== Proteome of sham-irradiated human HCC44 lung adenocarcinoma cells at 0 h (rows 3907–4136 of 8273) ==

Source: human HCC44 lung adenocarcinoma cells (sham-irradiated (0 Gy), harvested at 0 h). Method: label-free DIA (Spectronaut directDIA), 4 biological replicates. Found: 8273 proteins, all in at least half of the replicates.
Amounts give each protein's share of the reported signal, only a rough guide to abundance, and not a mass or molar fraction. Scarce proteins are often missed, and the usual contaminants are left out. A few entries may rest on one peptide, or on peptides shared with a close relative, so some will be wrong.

rank	symbol	protein_name	abundance (ppm)	seen_in
3907	MED17	Mediator of RNA polymerase II transcription subunit 17	19	4/4
3908	CLDN4	Claudin-4	19	4/4
3909	RNASEH1	Ribonuclease H1	19	4/4
3910	ITPR2	Inositol 1,4,5-trisphosphate-gated calcium channel ITPR2	19	4/4
3911	ANKRD17	Ankyrin repeat domain-containing protein 17	19	4/4
3912	PIGO	GPI ethanolamine phosphate transferase 3, catalytic subunit	19	4/4
3913	GNA12	Guanine nucleotide-binding protein subunit alpha-12	19	4/4
3914	TYK2	Non-receptor tyrosine-protein kinase TYK2	19	4/4
3915	RNF126	E3 ubiquitin-protein ligase RNF126	19	4/4
3916	GOLPH3	Golgi phosphoprotein 3	19	4/4
3917	RBM15	RNA-binding protein 15	19	4/4
3918	MECOM	Histone-lysine N-methyltransferase MECOM	19	4/4
3919	STRN4	Striatin-4	19	4/4
3920	TAF12	Transcription initiation factor TFIID subunit 12	19	4/4
3921	OARD1	ADP-ribose glycohydrolase OARD1	19	4/4
3922	EPHX4	Epoxide hydrolase 4	19	4/4
3923	DOCK9	Dedicator of cytokinesis protein 9	19	4/4
3924	ARLN	Sarcoplasmic/endoplasmic reticulum calcium ATPase regulator ARLN	19	4/4
3925	RUSF1	RUS family member 1	19	4/4
3926	L3HYPDH	Trans-3-hydroxy-L-proline dehydratase	19	4/4
3927	MAN1A2	Mannosyl-oligosaccharide 1,2-alpha-mannosidase IB	19	4/4
3928	GAPVD1	GTPase-activating protein and VPS9 domain-containing protein 1	19	4/4
3929	GTPBP1	GTP-binding protein 1	19	4/4
3930	CUSTOS	Protein CUSTOS	19	4/4
3931	NMI	N-myc-interactor	19	4/4
3932	ATP9A	Probable phospholipid-transporting ATPase IIA	19	4/4
3933	STX11	Syntaxin-11	19	4/4
3934	SMIM8	Small integral membrane protein 8	19	4/4
3935	SPNS1	Protein spinster homolog 1	19	4/4
3936	COG8	Conserved oligomeric Golgi complex subunit 8	19	4/4
3937	METTL3	N(6)-adenosine-methyltransferase catalytic subunit METTL3	19	4/4
3938	SPTY2D1	Protein SPT2 homolog	19	4/4
3939	GSS	Glutathione synthetase	19	4/4
3940	GATD1	Glutamine amidotransferase-like class 1 domain-containing protein 1	19	4/4
3941	ARHGEF40	Rho guanine nucleotide exchange factor 40	19	4/4
3942	RBM28	RNA-binding protein 28	19	4/4
3943	SLC41A3	Solute carrier family 41 member 3	19	4/4
3944	TCTN3	Tectonic-3	19	4/4
3945	GCNT1	Beta-1,3-galactosyl-O-glycosyl-glycoprotein beta-1,6-N-acetylglucosaminyltransferase	19	4/4
3946	PINX1	PIN2/TERF1-interacting telomerase inhibitor 1	19	4/4
3947	SAP130	Histone deacetylase complex subunit SAP130	19	4/4
3948	ARHGAP5	Rho GTPase-activating protein 5	19	4/4
3949	KIAA1217	Sickle tail protein homolog	19	4/4
3950	G6PC3	Glucose-6-phosphatase 3	19	4/4
3951	ATR	Serine/threonine-protein kinase ATR	19	4/4
3952	EIF2B3	Translation initiation factor eIF2B subunit gamma	19	4/4
3953	POLR2A	DNA-directed RNA polymerase II subunit RPB1	19	4/4
3954	GCLC	Glutamate--cysteine ligase catalytic subunit	19	4/4
3955	FAM50B	Protein FAM50B	19	4/4
3956	ANXA8L1	Annexin A8-like protein 1	19	4/4
3957	NOPCHAP1	NOP protein chaperone 1	19	4/4
3958	COMMD1	COMM domain-containing protein 1	19	4/4
3959	CEP55	Centrosomal protein of 55 kDa	19	4/4
3960	ELP1	Elongator complex protein 1	19	4/4
3961	ATRN	Attractin	19	4/4
3962	ALG9	Alpha-1,2-mannosyltransferase ALG9	19	4/4
3963	FAT1	Protocadherin Fat 1	19	4/4
3964	TAF10	Transcription initiation factor TFIID subunit 10	19	4/4
3965	EIF2AK3	Eukaryotic translation initiation factor 2-alpha kinase 3	19	4/4
3966	NAA10	N-alpha-acetyltransferase 10	19	4/4
3967	ALDH3B1	Aldehyde dehydrogenase family 3 member B1	19	4/4
3968	PNKD	Probable thioesterase PNKD	19	4/4
3969	ADISSP	Adipose-secreted signaling protein	19	4/4
3970	LPCAT4	Lysophospholipid acyltransferase LPCAT4	19	4/4
3971	STRN3	Striatin-3	18	4/4
3972	WBP2	WW domain-binding protein 2	18	4/4
3973	THOC7	THO complex subunit 7	18	4/4
3974	CBX1	Chromobox protein homolog 1	18	4/4
3975	PIGL	N-acetylglucosaminyl-phosphatidylinositol de-N-acetylase	18	4/4
3976	ZZZ3	ZZ-type zinc finger-containing protein 3	18	4/4
3977	DFFA	DNA fragmentation factor subunit alpha	18	4/4
3978	HMGN3	High mobility group nucleosome-binding domain-containing protein 3	18	4/4
3979	B4GALT6	Beta-1,4-galactosyltransferase 6	18	4/4
3980	LIG1	DNA ligase 1	18	4/4
3981	COX17	Cytochrome c oxidase copper chaperone	18	4/4
3982	SHKBP1	SH3KBP1-binding protein 1	18	4/4
3983	RNASEH2A	Ribonuclease H2 subunit A	18	4/4
3984	NEXN	Nexilin	18	4/4
3985	MRPS14	Small ribosomal subunit protein uS14m	18	4/4
3986	PFDN4	Prefoldin subunit 4	18	4/4
3987	CPSF2	Cleavage and polyadenylation specificity factor subunit 2	18	4/4
3988	CDYL	Chromodomain Y-like protein	18	4/4
3989	BECN1	Beclin-1	18	4/4
3990	VPS13A	Intermembrane lipid transfer protein VPS13A	18	4/4
3991	TRMT1	tRNA (guanine(26)-N(2))-dimethyltransferase	18	4/4
3992	MPV17L2	Mpv17-like protein 2	18	4/4
3993	DNAJB4	DnaJ homolog subfamily B member 4	18	4/4
3994	PDZD11	PDZ domain-containing protein 11	18	4/4
3995	EXOSC7	Exosome complex component RRP42	18	4/4
3996	GBE1	1,4-alpha-glucan-branching enzyme	18	4/4
3997	ERI1	3'-5' exoribonuclease 1	18	4/4
3998	GEMIN2	Gem-associated protein 2	18	4/4
3999	TASOR2	Protein TASOR 2	18	3/4
4000	MAX	Protein max	18	4/4
4001	PGS1	CDP-diacylglycerol--glycerol-3-phosphate 3-phosphatidyltransferase, mitochondrial	18	4/4
4002	CHST3	Carbohydrate sulfotransferase 3	18	4/4
4003	RPL26L1	Ribosomal protein uL24-like	18	4/4
4004	ZPR1	Zinc finger protein ZPR1	18	4/4
4005	KANK2	KN motif and ankyrin repeat domain-containing protein 2	18	4/4
4006	C2CD2	C2 domain-containing protein 2	18	4/4
4007	CPSF1	Cleavage and polyadenylation specificity factor subunit 1	18	4/4
4008	SNF8	Vacuolar-sorting protein SNF8	18	4/4
4009	SHTN1	Shootin-1	18	4/4
4010	CCDC186	Coiled-coil domain-containing protein 186	18	4/4
4011	RPUSD4	Pseudouridylate synthase RPUSD4, mitochondrial	18	4/4
4012	CDK4	Cyclin-dependent kinase 4	18	4/4
4013	BAG3	BAG family molecular chaperone regulator 3	18	4/4
4014	CHST14	Carbohydrate sulfotransferase 14	18	4/4
4015	SPECC1L	Cytospin-A	18	4/4
4016	ARRDC1	Arrestin domain-containing protein 1	18	4/4
4017	SPDL1	Protein Spindly	18	4/4
4018	ARL3	ADP-ribosylation factor-like protein 3	18	4/4
4019	ZDHHC7	Palmitoyltransferase ZDHHC7	18	4/4
4020	BSCL2	Seipin	18	4/4
4021	TEX30	Testis-expressed protein 30	18	4/4
4022	CCDC90B	Coiled-coil domain-containing protein 90B, mitochondrial	18	4/4
4023	RCN2	Reticulocalbin-2	18	4/4
4024	RBM34	RNA-binding protein 34	18	4/4
4025	NMNAT1	Nicotinamide/nicotinic acid mononucleotide adenylyltransferase 1	18	4/4
4026	MYH11	Myosin-11	18	4/4
4027	GOLT1B	Vesicle transport protein GOT1B	18	4/4
4028	TAPBPL	Tapasin-related protein	18	4/4
4029	TERF2	Telomeric repeat-binding factor 2	18	4/4
4030	SLC38A10	Solute carrier family 38 member 10	18	4/4
4031	PNPLA8	Calcium-independent phospholipase A2-gamma	18	4/4
4032	MAPK1IP1L	MAPK-interacting and spindle-stabilizing protein-like	18	4/4
4033	RBM7	RNA-binding protein 7	18	4/4
4034	GCC2	GRIP and coiled-coil domain-containing protein 2	18	4/4
4035	BABAM2	BRISC and BRCA1-A complex member 2	18	4/4
4036	B4GALT7	Beta-1,4-galactosyltransferase 7	18	4/4
4037	CWC25	Pre-mRNA-splicing factor CWC25 homolog	18	4/4
4038	MINK1	Misshapen-like kinase 1	18	4/4
4039	OSGEP	tRNA N6-adenosine threonylcarbamoyltransferase	18	4/4
4040	ERAP1	Endoplasmic reticulum aminopeptidase 1	18	4/4
4041	CRIPT	Cysteine-rich PDZ-binding protein	18	4/4
4042	CBR4	3-oxoacyl-[acyl-carrier-protein] reductase	18	4/4
4043	SLC39A8	Metal cation symporter ZIP8	18	4/4
4044	PKMYT1	Membrane-associated tyrosine- and threonine-specific cdc2-inhibitory kinase	18	4/4
4045	SIRPA	Tyrosine-protein phosphatase non-receptor type substrate 1	18	4/4
4046	USP12	Ubiquitin carboxyl-terminal hydrolase 12	18	4/4
4047	TUSC2	Tumor suppressor candidate 2	18	4/4
4048	NFKB1	Nuclear factor NF-kappa-B p105 subunit	18	4/4
4049	GMPPB	Mannose-1-phosphate guanylyltransferase catalytic subunit beta	18	4/4
4050	HACD1	Very-long-chain (3R)-3-hydroxyacyl-CoA dehydratase 1	18	4/4
4051	HEXIM2	Protein HEXIM2	18	3/4
4052	ATG9A	Autophagy-related protein 9A	18	4/4
4053	GFUS	GDP-L-fucose synthase	18	4/4
4054	WDR20	WD repeat-containing protein 20	18	4/4
4055	BCL7C	B-cell CLL/lymphoma 7 protein family member C	18	4/4
4056	GGT3P	Putative glutathione hydrolase 3 proenzyme	18	4/4
4057	ABCC5	ATP-binding cassette sub-family C member 5	18	4/4
4058	RFX5	DNA-binding protein RFX5	18	4/4
4059	NME1	Nucleoside diphosphate kinase A	18	4/4
4060	INPP5K	Inositol polyphosphate 5-phosphatase K	18	4/4
4061	MTRF1	Peptide chain release factor 1, mitochondrial	18	4/4
4062	GTPBP8	GTP-binding protein 8	18	4/4
4063	ASCC1	Activating signal cointegrator 1 complex subunit 1	18	4/4
4064	CCDC9	Coiled-coil domain-containing protein 9	18	4/4
4065	HLTF	Helicase-like transcription factor	18	4/4
4066	ADNP	Activity-dependent neuroprotector homeobox protein	18	4/4
4067	GABPB1	GA-binding protein subunit beta-1	18	4/4
4068	MED26	Mediator of RNA polymerase II transcription subunit 26	18	4/4
4069	TWF2	Twinfilin-2	18	4/4
4070	ATOX1	Copper transport protein ATOX1	18	4/4
4071	VKORC1L1	vitamin-K-epoxide reductase (warfarin-sensitive)	18	4/4
4072	ITGA9	Integrin alpha-9	18	2/4
4073	CYB561	Transmembrane ascorbate-dependent reductase CYB561	18	4/4
4074	RAD18	E3 ubiquitin-protein ligase RAD18	18	4/4
4075	PIK3C2A	Phosphatidylinositol 4-phosphate 3-kinase C2 domain-containing subunit alpha	18	4/4
4076	SERF2	Small EDRK-rich factor 2	18	4/4
4077	EXOSC8	Exosome complex component RRP43	18	4/4
4078	GTPBP6	Putative GTP-binding protein 6	18	4/4
4079	IFITM3	Interferon-induced transmembrane protein 3	18	4/4
4080	EVI2B	Protein EVI2B	18	4/4
4081	DPY19L3	Protein C-mannosyl-transferase DPY19L3	18	4/4
4082	BRD2	Bromodomain-containing protein 2	18	4/4
4083	IQGAP3	Ras GTPase-activating-like protein IQGAP3	18	4/4
4084	ARID1B	AT-rich interactive domain-containing protein 1B	17	4/4
4085	PAF1	RNA polymerase II-associated factor 1 homolog	17	4/4
4086	PHLDB1	Pleckstrin homology-like domain family B member 1	17	4/4
4087	KPNA1	Importin subunit alpha-5	17	4/4
4088	S100A4	Protein S100-A4	17	4/4
4089	ISOC2	Isochorismatase domain-containing protein 2	17	4/4
4090	TLK1	Serine/threonine-protein kinase tousled-like 1	17	4/4
4091	E2F4	Transcription factor E2F4	17	4/4
4092	INTS2	Integrator complex subunit 2	17	4/4
4093	GAK	Cyclin-G-associated kinase	17	4/4
4094	GSE1	Genetic suppressor element 1	17	4/4
4095	CRNKL1	Crooked neck-like protein 1	17	4/4
4096	FGFR1OP2	FGFR1 oncogene partner 2	17	4/4
4097	SHOC2	Leucine-rich repeat protein SHOC-2	17	4/4
4098	METTL16	RNA N(6)-adenosine-methyltransferase METTL16	17	4/4
4099	KDM3A	Lysine-specific demethylase 3A	17	4/4
4100	DSTN	Destrin	17	4/4
4101	DRG2	Developmentally-regulated GTP-binding protein 2	17	4/4
4102	BBX	HMG box transcription factor BBX	17	4/4
4103	GFPT2	Glutamine--fructose-6-phosphate aminotransferase [isomerizing] 2	17	4/4
4104	USP15	Ubiquitin carboxyl-terminal hydrolase 15	17	4/4
4105	TM2D3	TM2 domain containing 3	17	4/4
4106	ZFAND1	AN1-type zinc finger protein 1	17	4/4
4107	UBE2V2	Ubiquitin-conjugating enzyme E2 variant 2	17	4/4
4108	STK38	Serine/threonine-protein kinase 38	17	4/4
4109	B3GALNT1	UDP-GalNAc:beta-1,3-N-acetylgalactosaminyltransferase 1	17	4/4
4110	IFRD2	Interferon-related developmental regulator 2	17	4/4
4111	OXSM	3-oxoacyl-[acyl-carrier-protein] synthase, mitochondrial	17	4/4
4112	ARHGAP12	Rho GTPase-activating protein 12	17	4/4
4113	LAMTOR5	Ragulator complex protein LAMTOR5	17	4/4
4114	TRAPPC4	Trafficking protein particle complex subunit 4	17	4/4
4115	ERVK3-1	Endogenous retrovirus group K3 member 1	17	4/4
4116	SLC5A3	Sodium/myo-inositol cotransporter	17	4/4
4117	ACSS2	Acetyl-coenzyme A synthetase, cytoplasmic	17	3/4
4118	ASAP2	Arf-GAP with SH3 domain, ANK repeat and PH domain-containing protein 2	17	4/4
4119	HABP2	Factor VII-activating protease	17	4/4
4120	TMEM50A	Transmembrane protein 50A	17	4/4
4121	UBQLN2	Ubiquilin-2	17	4/4
4122	ACTG1	Actin gamma 1	17	4/4
4123	SRGAP2	SLIT-ROBO Rho GTPase activating protein 2	17	4/4
4124	AMPD1	AMP deaminase 1	17	2/4
4125	PLK1	Serine/threonine-protein kinase PLK1	17	4/4
4126	DPY19L4	Probable C-mannosyltransferase DPY19L4	17	4/4
4127	BID	BH3-interacting domain death agonist	17	4/4
4128	PGAP4	GPI-N-acetylgalactosamine transferase PGAP4	17	4/4
4129	PPOX	Protoporphyrinogen oxidase	17	4/4
4130	ATRIP	ATR-interacting protein	17	4/4
4131	STX10	Syntaxin-10	17	4/4
4132	MCRIP1	Mapk-regulated corepressor-interacting protein 1	17	4/4
4133	FAM174A	Membrane protein FAM174A	17	4/4
4134	MNAT1	CDK-activating kinase assembly factor MAT1	17	4/4
4135	MFSD12	Major facilitator superfamily domain-containing protein 12	17	4/4
4136	EED	Embryonic ectoderm development	17	4/4